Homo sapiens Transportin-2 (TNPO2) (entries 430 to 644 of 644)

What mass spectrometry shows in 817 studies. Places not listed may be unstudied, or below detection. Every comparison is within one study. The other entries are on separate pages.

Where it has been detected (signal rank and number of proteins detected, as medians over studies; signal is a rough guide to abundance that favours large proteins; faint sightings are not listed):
- neutrophils — no. 3100 of 5000 (1 study)
- BT-20 cells — no. 3900 of 8100 (1 study)
- anterior lens capsule — no. 3200 of 5500 (1 study)
- monocyte-derived mature dendritic cells — no. 2700 of 3900 (1 study)
- umbilical vein endothelial cells — no. 3200 of 5600 (4 studies, 1700 to 4300)
- cerebral cortex — no. 3300 of 5600 (3 studies, 1100 to 3400)
- dermal lymphatic endothelial cells — no. 3000 of 4600 (1 study)
- monocyte-derived mature dendritic cells (Homo sapiens with Human alphaherpesvirus 2) — no. 2700 of 3900 (1 study)
- SUM159PT cells — no. 3500 of 6400 (3 studies, 2100 to 3500)
- Calu-3 cells (Homo sapiens with Severe acute respiratory syndrome coronavirus 2) — no. 3800 of 7400 (3 studies, 3500 to 4000)
- bone marrow mesenchymal stem cells — no. 3300 of 5500 (2 studies, 2600 to 3900)
- NCI-H1568 cells — no. 3700 of 7200 (1 study)
- prefrontal cortex — no. 4100 of 8500 (1 study)
- heart left ventricle — no. 3600 of 6800 (2 studies, 3000 to 4200)
- germinal vesicle oocytes — no. 3400 of 6000 (1 study)
- mammary xenograft tumor (Homo sapiens with Mus musculus) — no. 4000 of 8100 (1 study)
- MRC-5 cells (Homo sapiens with Simian adenovirus Y25 with Severe acute respiratory syndrome coronavirus 2) — no. 3400 of 5900 (1 study)
- Burkitt lymphoma tumor — no. 3100 of 4900 (1 study)
- AML blasts — no. 3200 of 5000 (1 study)
- A549 cells (Homo sapiens with Influenza A virus) — no. 4100 of 8600 (3 studies, 3500 to 4500)
- giant cell tumor of bone cells — no. 3700 of 7000 (1 study)
- left atrium — no. 3300 of 5300 (1 study)
- kidney — no. 3600 of 6400 (1 study)
- Calu-3 cells — no. 3900 of 7400 (2 studies, 3600 to 4100)
- colon mucosa — no. 3100 of 4900 (1 study)
- KMS-34 cells — no. 3100 of 4700 (1 study)
- WM239A cells — no. 3800 of 7200 (1 study)
- RH36 cells — no. 3000 of 4300 (1 study)
- colon organoids — no. 3300 of 5400 (2 studies, 2200 to 4500)
- HPNE cells — no. 3200 of 4900 (1 study)
- intracellular in epithelial cells (Pseudomonas aeruginosa with Homo sapiens) — no. 3000 of 4200 (1 study)
- AC16 cells — no. 3700 of 6500 (2 studies, 3400 to 3900)
- Huh7 cells (Homo sapiens with Severe acute respiratory syndrome coronavirus 2) — no. 4000 of 7600 (1 study)
- tonsil — no. 3200 of 5000 (1 study)
- trophoblast stem cells — no. 3000 of 4400 (1 study)
- thoracic aorta — no. 3800 of 6800 (1 study)
- exocrine pancreas parenchyma — no. 3500 of 5900 (1 study)
- iPSC-derived midbrain progenitor cells — no. 3800 of 6700 (1 study)
- HMy2.C1R cells — no. 4100 of 7700 (1 study)
- colon cancer cells — no. 3600 of 6100 (1 study)
- Panc-1 cells — no. 3800 of 6600 (5 studies, 2700 to 5000)
- Huh7 cells (Homo sapiens with SARS coronavirus) — no. 3800 of 6500 (1 study)
- OV81.2 cells — no. 4000 of 7200 (1 study)
- CD4+ T cells — no. 4100 of 7700 (2 studies, 3600 to 4700)
- pancreas — no. 3700 of 6200 (3 studies, 1200 to 4200)
- H441 cells — no. 4100 of 7700 (2 studies, 4000 to 4300)
- gastric cancer cell lines — no. 4100 of 7500 (1 study)
- LS180 cells — no. 5000 of 11000 (1 study)
- N/TERT-1 keratinocytes — no. 4000 of 6900 (1 study)
- liver sinusoidal endothelial cells — no. 3900 of 6800 (1 study)
- BJ-5ta cells — no. 3800 of 6400 (1 study)
- AML cells — no. 3700 of 6000 (3 studies, 1000 to 4000)
- A549 cells (Homo sapiens with Human adenovirus C serotype 5) — no. 3600 of 5600 (1 study)
- osteoblasts — no. 4100 of 7100 (1 study)
- mesangial cells — no. 4000 of 6800 (1 study)
- breast tumor — no. 4000 of 6700 (1 study)
- LS174T cells — no. 3700 of 6000 (1 study)
- right atrium — no. 3500 of 5300 (1 study)
- neural stem cells — no. 4400 of 8400 (2 studies, 3700 to 5200)
- A549 cells (Homo sapiens with Influenza B virus) — no. 3600 of 5300 (1 study)
- pancreatic neuroendocrine neoplasm — no. 4100 of 7000 (1 study)
- CD34+ hematopoietic stem/progenitor cells — no. 4100 of 7000 (1 study)
- EGI-1 cells — no. 3700 of 5800 (1 study)
- iPSC-derived endothelial cells — no. 4000 of 6700 (1 study)
- CD4+ CAR-T cells — no. 3500 of 5100 (1 study)
- pelvis — no. 3700 of 5400 (1 study)
- A375R cells — no. 3800 of 5600 (1 study)
- iPSC-derived macrophages — no. 4300 of 7200 (2 studies, 3500 to 5100)
- tumor — no. 4000 of 6200 (1 study)
- lung tumor — no. 4100 of 6600 (3 studies, 2100 to 4200)
- myocardium — no. 4000 of 6000 (1 study)
- OV231 cells — no. 4300 of 7200 (1 study)
- blastocyst — no. 3900 of 5800 (1 study)
- pericytes — no. 4100 of 6500 (1 study)
- vertebra — no. 3900 of 5700 (1 study)
- skin organoid epidermis — no. 4400 of 7100 (1 study)
- valve interstitial cells — no. 4700 of 7600 (1 study)
- trophectoderm-like cells — no. 5000 of 8600 (1 study)
- iPSC-derived dopaminergic neurons — no. 5100 of 8800 (1 study)
- pericytes (Homo sapiens with Human immunodeficiency virus 1 with Severe acute respiratory syndrome coronavirus 2) — no. 4400 of 6500 (1 study)
- A549-hACE2 cells (Homo sapiens with Severe acute respiratory syndrome coronavirus 2) — no. 4500 of 6700 (1 study)
- A549-hACE2 cells — no. 4500 of 6700 (1 study)
- exocrine pancreas — no. 4500 of 6700 (1 study)
- cholangiocytes — no. 4800 of 7500 (1 study)
- pericytes (Homo sapiens with Severe acute respiratory syndrome coronavirus 2) — no. 4500 of 6500 (1 study)
- embryoid bodies — no. 4800 of 7200 (1 study)
- microglia — no. 4800 of 7200 (1 study)
- SW1463 cells — no. 5500 of 8600 (1 study)

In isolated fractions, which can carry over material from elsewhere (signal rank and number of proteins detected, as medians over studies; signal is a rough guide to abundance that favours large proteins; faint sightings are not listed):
- fetal cortex cerebroids, insoluble extracellular matrix fraction — no. 250 of 2500 (1 study)
- MDA-MB-231 cells, sheddome supernatant — no. 420 of 2100 (1 study)
- HEK293T cells, microsomes — no. 820 of 6400 (1 study)
- BV-173 cells, cell surface — no. 710 of 2500 (1 study)
- cerebral cortex, microvessels — no. 1200 of 6100 (1 study)
- angular gyrus, Sarkosyl-soluble fraction — no. 970 of 4000 (1 study)
- HEK293 cells, cytosol — no. 900 of 3500 (1 study)
- virions (Human betaherpesvirus 5 with Homo sapiens) — no. 810 of 2800 (1 study)
- fibroblasts, cytosol (Homo sapiens with Murine respirovirus) — no. 1200 of 5900 (1 study)
- fibroblasts, cytosol — no. 1300 of 6100 (1 study)
- ASC52telo cells, extracellular vesicles — no. 1100 of 3700 (1 study)
- IMR-90 cells, insoluble fraction — no. 2100 of 7300 (1 study)

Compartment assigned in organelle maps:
- cytosol — U2OS cells, NCI-H727 cells, Flp-In 293 cells, HEK293 cells, SGBS adipocytes, SGBS preadipocytes, iNeurons, iPSC-CMs, CFBE41o- cells

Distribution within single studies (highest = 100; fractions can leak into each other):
- HCC1187 cells 100, LCC2 cells 77, HCC1569 cells 76, MCF7 cells 73, down to HCC1954 cells 50
- HCC1419 cells 100, MDA-MB-157 cells 90, SUM149PT cells 78, MCF7 cells 71, down to CAL-51 cells 48
- HCC2157 cells 100, MDA-MB-453 cells 86, HCC1599 cells 84, HCC1937 cells 77, down to BT-549 cells 50
- RKO cells 100, induced pluripotent stem cells 37, HT-29 cells 24
- BV-173 cells cell surface 100, REH cells cell surface 71, KOPN-8 cells cell surface 55, SUP-B15 cells cell surface 40, down to EBV B lymphoblastoid cells cell surface 23
- HL-60 cells 100, SET-2 cells 94, MOLM-13 cells 75, MV4-11 cells 74, down to Mono-Mac-6 cells 29
- COR-L24 cells 100, TT cells 19, SU.86.86 cells 2, KYSE-270 cells 1
- HCT116 cells 100, RPE1 cells 89, HEK293T cells 76, U2OS cells 49
- NCI-H1975 cells 100, MCF7 cells 75, SK-MEL-2 cells 57, LPS141 cells 54, down to Jurkat cells 26
- Panc 10.05 cells 100, SW1990 cells 85, MIA PaCa-2 cells 56, AsPC-1 cells 52, down to PANC-1 cells 39
- MCF7 cells 100, Jurkat cells 100, LNCaP cells 91, RKO cells 81, down to U2OS cells 6
- fractions of neural stem cells: cytosol 100, whole 86, nucleus 32
- MOLM-16 cells 100, K562 cells 68, NOMO-1 cells 18
- fractions of HEK293T cells: whole 100, microsomes 97, REEP5-positive ER membrane vesicles 39
- fractions of HEK293T cells: whole 100, microsomes 87, SEC61b-positive ER membrane vesicles 49
- fractions of MDA-MB-231 cells: blebbisomes 100, motile vesicles 93, small extracellular vesicles 63, large extracellular vesicles 42

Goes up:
- primary B cells isolated from human peripheral blood and cultured | EBV infection (2 days) vs uninfected | 1.3-fold (n=3)
- human Calu-3 cells | SARS-CoV-2 infection (24 h) vs mock | 1.4-fold (n=3)
- 10-week cortical organoids differentiated from human induced pluripotent stem cells vs human induced pluripotent stem cells (UCLiOO017-A-1 line) | cortical organoids (IDMA medium) vs undifferentiated iPSCs | 5.1-fold (n=3)
- 10-week cortical organoids differentiated from human induced pluripotent stem cells vs human induced pluripotent stem cells (UCLiOO017-A-1 line) | cortical organoids (BrainPhys medium) vs undifferentiated iPSCs | 4.8-fold (n=3)
- human DLD-1 colon cancer cells | 40 µM berberine vs DMSO control | 2.8-fold (n=3, technical repeats)
- human HAP1 cells | IFNα2a vs untreated, in USP18 knockout | 1.7-fold (n=3)
- human HAP1 cells | NUP58 hypomorphic mutant clones vs empty vector control, both early passage | 1.5-fold (n=3)
- human HCC827 lung adenocarcinoma cells | gefitinib-resistant HCC827/GR vs parental HCC827 | 19-fold (n=3)
- human HCT116 cells with auxin-inducible degron-tagged UPF1 | auxin-induced UPF1 depletion (15 h) vs DMSO | 1.7-fold (n=5)
- human HCT116 cells with auxin-inducible degron-tagged UPF1 | auxin-induced UPF1 depletion (18 h) vs DMSO | 1.9-fold (n=5)
- human HCT116 cells with auxin-inducible degron-tagged UPF1 | auxin-induced UPF1 depletion (24 h) vs DMSO | 1.9-fold (n=4)
- human HCT116 colorectal cancer cells | CSC-enriched spheroids in serum-free 3D culture vs adherent parental cells in serum-containing medium | 4.7-fold (n=3)
- human HEK293 cells | formalin fixation vs fresh-frozen, 120 min heat incubation | 9.4-fold (n=4)
- human HEK293 cells | COX6B1 knockout vs wild type | 1.7-fold (n=3)
- human HEK293 wild-type cells | hypoxia (1% O2, 1 week) vs normoxia (21% O2) | 1.6-fold (n=3)
- mitoplasts from human HEK293 cells | ATPAF1, ATPAF2 and FMC1 triple knockout vs wild type | 1.7-fold (n=2)
- human HEK293T cells | MG132 vs DMSO in cysteine-free medium | 2.6-fold (n=4)
- human hiPSC-derived Ngn2-induced neurons vs human hiPSCs | Ngn2-induced neurons (18 days) vs hiPSCs | 2.3-fold (n=2)
- H9 human embryonic stem cells differentiating into induced neurons by NGN2 induction | day 6 vs day 0 of neuronal differentiation | 1.4-fold (n=2)
- H9 human embryonic stem cells differentiating into induced neurons by NGN2 induction | day 8 vs day 0 of neuronal differentiation | 1.5-fold (n=2)
- H9 human embryonic stem cells differentiating into induced neurons by NGN2 induction | day 10 vs day 0 of neuronal differentiation | 1.6-fold (n=2)
- H9 human embryonic stem cells differentiating into induced neurons by NGN2 induction | day 12 vs day 0 of neuronal differentiation | 2-fold (n=2)
- human iPSC-derived NGN2-induced glial-free excitatory neurons (igNeurons) differentiated from iPSCs | day 40 neurons vs undifferentiated iPSCs | 2.1-fold (n=3)
- human iPSC-derived cells carrying doxycycline-inducible NGN2, cultured feeder-free | day 7 of neuronal induction vs undifferentiated iPSCs | 1.7-fold (n=3)
- human iPSC-derived cells carrying doxycycline-inducible NGN2, cultured feeder-free | day 14 of neuronal induction vs undifferentiated iPSCs | 1.9-fold (n=3)
- human induced pluripotent stem cells differentiated into keratinocytes in culture | day 17 of differentiation vs day 0 | 1.6-fold (n=5)
- human KOLF2.1J iPSCs differentiated into neurons in culture | day 21 of neuronal differentiation vs undifferentiated iPSCs | 1.5-fold (n=5)
- human KOLF2.1J iPSCs differentiated into neurons in culture | day 28 of neuronal differentiation vs undifferentiated iPSCs | 1.6-fold (n=5)
- human K029A melanoma cells | chronic BRAF-inhibitor resistant vs parental, both DMSO-treated | 1.7-fold (n=3)
- immortalized human KM155C25 skeletal muscle satellite cells | differentiation day 3 (72 h) vs proliferating myoblasts (day -1) | 1.3-fold (n=3)
- immortalized human KM155C25 skeletal muscle satellite cells | differentiation day 4 (96 h) vs proliferating myoblasts (day -1) | 1.4-fold (n=3)
- liver tissue from patients with hepatocellular carcinoma | hepatocellular carcinoma tumor vs adjacent non-tumor tissue | 1.8-fold (n=124)
- human LNCaP prostate cancer cells vs human RWPE-1 benign prostate epithelial cells | LNCaP prostate cancer cells vs benign RWPE-1 cells, both in MEM | 1.7-fold (n=3)
- human LUHMES cells differentiated towards neurons in culture | day 15 of differentiation vs day 0, wild type | 2-fold (n=3)
- early-stage non-small cell lung cancer tumours | large cell neuroendocrine carcinoma vs adenocarcinoma | 1.5-fold (n=10)
- human MDA-MB-231 breast cancer cells vs human MCF-10A breast epithelial cells | MDA-MB-231 triple-negative breast cancer cells vs non-tumorigenic MCF-10A cells | 1.7-fold (n=9)
- human primary myoblasts from quadriceps muscle | Zika virus Pf13 (48 h) vs mock-infected | quantified only in Pf13 48 h (n=3)
- conditioned medium of immortalized Duchenne muscular dystrophy human myotubes | SETDB1 knockdown vs control siRNA, both with TGFb1 | quantified only in siSETDB1 + TGFb (n=3)
- formalin-fixed paraffin-embedded pancreas tissue from people | pancreatoblastoma vs normal | 1.8-fold (n=9)
- formalin-fixed paraffin-embedded pancreas tissue from people | pancreatic ductal adenocarcinoma vs normal | 1.6-fold (n=9)
- pancreatic cells differentiated in vitro from human embryonic stem cell line HUES8 | day 59 duct-like organoids vs day 13 pancreatic progenitors | 1.3-fold (n=3)
- human PC3 prostate cancer cells vs human RWPE-1 benign prostate epithelial cells | PC3 prostate cancer cells vs benign RWPE-1 cells, both in MEM | 2-fold (n=3)
- human RD embryonal rhabdomyosarcoma cells | STAU1 knockdown vs control | 1.8-fold (n=3)
- human ReNcell neural stem cells differentiated into neurons | day 8 vs day 0 of neuronal induction, 2D culture | 1.4-fold (n=2)
- human ReNcell neural stem cells differentiated into neurons | day 18 vs day 0 of neuronal induction, 2D culture | 1.4-fold (n=2)
- human ReNcell neural stem cells differentiated into neurons | day 18 vs day 0 of neuronal induction, 3D culture | 1.5-fold (n=2)
- human SUM159 breast cancer cells | MZ1-resistant vs parental | 2.4-fold (n=4)
- human U251 glioblastoma cells under continuous temozolomide treatment | temozolomide for 3 days vs untreated | 1.7-fold (n=5)
- human U251 glioblastoma cells under continuous temozolomide treatment | temozolomide for 6 days vs untreated | 1.7-fold (n=5)
- human U251 glioblastoma cells under continuous temozolomide treatment | temozolomide for 10 days vs untreated | 1.5-fold (n=5)

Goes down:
- human 22Rv1 prostate cancer cells expressing CRISPRi | PTGES3 CRISPRi knockdown vs control sgRNA | 1.5-fold (n=3)
- human A549 cells | PR8 virus with NS1 F103/M106 infection vs mock | 1.6-fold (n=6)
- brain tissue from human donors | c9+FTLD-TDP vs healthy control | 1.9-fold (n=10)
- frontal cortex tissue homogenates from human donors | cerebral amyloid angiopathy vs non-demented controls (Braak 0-3) | 2.6-fold (n=5)
- patient-derived GNS166 glioma stem cells cultured as adherent neural stem cell cultures | 5 µM FRB44 vs untreated | 1.5-fold (n=4)
- patient-derived GNS166 glioma stem cells cultured as adherent neural stem cell cultures | 5 µM FRB56 vs untreated | 1.5-fold (n=4)
- human HEK293 Flp-In T-REx cells | ATP5MG-tFT vs ILE-Deg-tFT expression | quantified only in ILE-Deg-tFT (n=4)
- human imBMEP-A immortalized bone marrow erythroid progenitor cells | day 7 vs day 0 of differentiation | 2.5-fold (n=8)
- induced hepatocytes differentiated from human iPSCs in culture vs human induced pluripotent stem cells | induced hepatocytes vs iPSCs, both control | quantified only in iPSC control (n=5)
- human iPSC-derived cardiomyocytes | day 60 vs day 5 of maturation, cTnC D65A mutant | 3.5-fold (n=3)
- human Ff-I01 iPSCs differentiated into hepatocyte-like cells in 2D culture | day 7 of differentiation vs day 0 iPSCs | 1.5-fold (n=3)
- human Ff-I01 iPSCs differentiated into hepatocyte-like cells in 2D culture | day 9 of differentiation vs day 0 iPSCs | 1.5-fold (n=3)
- human Ff-I01 iPSCs differentiated into hepatocyte-like cells in 2D culture | day 11 of differentiation vs day 0 iPSCs | 1.6-fold (n=3)
- human Ff-I01 iPSCs differentiated into hepatocyte-like cells in 2D culture | day 13 of differentiation vs day 0 iPSCs | 1.9-fold (n=3); this study has 2 more such comparisons
- WHO grade I meningioma tumour tissue from patients | formalin-fixed paraffin-embedded vs fresh frozen preservation | 2-fold (n=8)
- laser-microdissected cells from formalin-fixed prostate tissue of a patient with signet ring cell carcinoma | signet ring carcinoma cells vs non-cancerous epithelial cells | 1.7-fold (n=3)
- in vitro differentiated human SGBS adipocytes | 10 µM TBBPA vs DMSO (8 days) | 2.3-fold (n=4)
- in vitro differentiated human SGBS adipocytes | 10 µM TCBPA vs DMSO (8 days) | 2-fold (n=4)
- human UM-Chor1 chordoma cells expressing Cas9 | TBXT-inhibiting DARPin D4 vs control DARPin E3_5, both with non-targeting sgRNA | 2-fold (n=3)
- human UM-Chor1 chordoma cells expressing Cas9 | TBXT-inhibiting DARPin D4 vs control DARPin E3_5, both with IGFBP3 knockout | 1.7-fold (n=3)

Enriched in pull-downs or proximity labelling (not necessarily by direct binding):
- StcE E447D mucin pull-downs from human Capan-2 pancreatic cancer cell lysate vs human Capan-2 pancreatic cancer cell lysate | StcE E447D pull-down vs unenriched lysate | 14-fold (n=3)
- streptavidin pull-downs of BN2-labeled proteins from human cells with doxycycline-inducible APEX2-ILK | APEX2-ILK induced vs not induced | 5.5-fold (n=3)
- Sec61b pull-downs from human HEK293 cells | wild-type Sec61b pull-down vs control pull-down | quantified only in Sec61b WT (n=2)
- Sec61b pull-downs from human HEK293 cells | wild-type Sec61b pull-down with ER stress-inducing drug vs control pull-down | quantified only in Sec61b WT + drug (n=2)
- streptavidin pull-downs from human HEK293T (Flp-In T-REx 293) cells with tetracycline-induced expression of the biotin ligase BirA*, grown with biotin | PSMA4-BirA* pull-down vs BirA* alone | 2.7-fold (n=4)
- streptavidin pull-downs from methanol-fixed human HEK293T cells expressing profilin 1 variants, labelled in trans with antibody-APEX2 | SunTag-tagged PFN1 G118V vs untagged PFN1 G118V | quantified only in G118V SunTag (n=3)
- anti-GFP pull-downs from human MCF-7 cells overexpressing GFP-tagged proteins vs anti-GFP pull-downs from human MCF-7 cells overexpressing GFP | GFP-TSPN6 pull-down vs GFP alone | 13-fold (n=4)
- anti-FLAG pull-downs from human MDA-MB-231 cells | Flag-UBL3 pull-down vs Flag empty vector | quantified only in Flag-UBL3 (n=3)
- anti-FLAG pull-downs from human MDA-MB-231 cells | Flag-UBL3 pull-down vs Flag-UBL3 C113/114A mutant pull-down | quantified only in Flag-UBL3 (n=3)
- streptavidin pull-downs from patient-derived glioblastoma culture U3047MG | endocytosed biotinylated capture vs control capture, hypoxia | quantified only in Endocytosed hypoxia (n=3)
- streptavidin pull-downs from patient-derived glioblastoma culture U3017MG | surface-biotinylated capture vs control capture, hypoxia | 6.7-fold (n=3)
- BioID proximity-labelled proteins from human T-REx HEK293 cells | NS5 BioID vs negative control | 36-fold (n=4)
- streptavidin pull-downs of biotinylated proteins from human U87-MG cells expressing doxycycline-induced MX2 constructs with TurboID | MX2-TurboID fusion vs TurboID released from MX2 (T2A control), no interferon | 23-fold (n=4)
- streptavidin pull-downs of biotinylated proteins from human U87-MG cells expressing doxycycline-induced MX2 constructs with TurboID | MX2-TurboID fusion vs TurboID released from MX2 (T2A control), both infected with HSV-1 | 22-fold (n=4)

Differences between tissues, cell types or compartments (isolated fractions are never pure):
- Homo sapiens CD4+ T cells | nucleus vs cytosol, resting cells | 2.4-fold lower (n=3)
- Homo sapiens CD4+ T cells | membrane/organelle fraction vs cytosol, resting cells | 2.6-fold lower (n=3)
- conditioned medium of human DiFi colorectal cancer cells | supermeres vs extracellular vesicle pellet, 3D culture | 16-fold lower (n=3)
- Homo sapiens | fibroblasts vs iPSCs | 1.7-fold higher (n=3)
- Homo sapiens | hepatic stellate cells vs hepatocytes | 3.5-fold higher (n=3)
- human neural stem cells | nucleus vs whole cell input | 2.2-fold lower (n=4)
- human neural stem cells | nucleus vs cytosol | 2.7-fold lower (n=4)
- Homo sapiens | hSYN1::dTomato+ neurons vs SOX2::EGFP+ progenitors at day 40 | 1.5-fold higher (n=3)
- Homo sapiens | islets vs exocrine tissue, non-pregnant | 1.7-fold higher (n=6)
- Homo sapiens | RKO cells vs iPSCs | 2.7-fold higher (n=3)
- Homo sapiens cell surface | RS4;11 B-ALL cells vs EBV B lymphoblastoid cells | quantified only in EBV B cells (n=3)

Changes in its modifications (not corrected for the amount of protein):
- K34 acetylation (O14787): human HAP1 cells | HDAC3 knockout with catalytically inactive HDAC3 vs wild type | 1.6-fold lower (n=3)
- S22 phosphorylation (O14787): human RPE1 epithelial cells | DYRK1B-SFB overexpression (doxycycline, 36 h) vs DYRK1B control line | 1.8-fold lower (n=2)
- S355 phosphorylation (O14787): human PANC-1 pancreatic carcinoma cells | vvDD-IL2 vaccinia virus infection vs mock | 1.3-fold lower (n=4)